== RND2 (Rho-related GTP-binding protein RhoN) in Homo sapiens ==

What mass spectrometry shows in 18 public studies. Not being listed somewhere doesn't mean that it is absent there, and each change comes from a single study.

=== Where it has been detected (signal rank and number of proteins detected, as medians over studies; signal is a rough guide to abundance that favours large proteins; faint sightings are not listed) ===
sperm | no. 1600 of 4000 (7 studies, 620 to 3400)
induced neurons | no. 4100 of 8700 (2 studies, 3300 to 4900)
brain | no. 4200 of 6300 (1 study)
induced pluripotent stem cells | no. 5200 of 8100 (3 studies, 900 to 6300)
iPSC-derived neuronal cells | no. 5200 of 7600 (1 study)

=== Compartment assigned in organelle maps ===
plasma membrane (UniProt gives cytoplasmic vesicle and secretory vesicle) | iNeurons

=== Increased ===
doxycycline-induced AFG3L2 E408Q vs uninduced (DMSO) [human HEK cells with inducible His-tagged AFG3L2]: 3.9x (n=5)
day 7 of neuronal induction vs undifferentiated iPSCs [human iPSC-derived cells carrying doxycycline-inducible NGN2, cultured feeder-free]: 1.9x (n=3)
day 14 of neuronal induction vs undifferentiated iPSCs [human iPSC-derived cells carrying doxycycline-inducible NGN2, cultured feeder-free]: 2x (n=3)
iPSC 201B7 vs parental dermal fibroblasts [human induced pluripotent stem cells 201B7 vs human dermal fibroblasts HDF1388 in culture]: quantified only in iPSC (n=3)
day 1 vs day 0 of doxycycline-induced NGN3 differentiation [human NGN3-inducible iPSC-derived neurons (NGN3m line) differentiated in culture]: quantified only in Day 1 (n=3)
day 3 vs day 0 of neuronal induction, 2D culture [human ReNcell neural stem cells differentiated into neurons]: 3.5x (n=2)
day 8 vs day 0 of neuronal induction, 2D culture [human ReNcell neural stem cells differentiated into neurons]: 3x (n=2)
day 18 vs day 0 of neuronal induction, 2D culture [human ReNcell neural stem cells differentiated into neurons]: 2.6x (n=2)
day 3 vs day 0 of neuronal induction, 3D culture [human ReNcell neural stem cells differentiated into neurons]: 1.6x (n=2); this study has 2 more such comparisons

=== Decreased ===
Ngn2-induced neurons (18 days) vs hiPSCs [human hiPSC-derived Ngn2-induced neurons vs human hiPSCs]: 8.2x (n=2)
day 17 of differentiation vs day 0 [human induced pluripotent stem cells differentiated into keratinocytes in culture]: quantified only in Day 0 (n=5)